== recA (Protein RecA), Rhizobium favelukesii ==

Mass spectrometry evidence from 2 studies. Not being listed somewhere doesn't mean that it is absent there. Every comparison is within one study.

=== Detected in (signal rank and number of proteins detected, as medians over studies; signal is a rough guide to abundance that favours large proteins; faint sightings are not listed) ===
• cultured cells; no. 270 of 3300 (1 study)

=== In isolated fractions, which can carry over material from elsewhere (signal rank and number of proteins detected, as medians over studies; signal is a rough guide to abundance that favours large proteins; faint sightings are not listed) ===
• cultured cells, membranes; no. 71 of 2800 (1 study)
• cultured cells, cytosol; no. 510 of 1800 (1 study)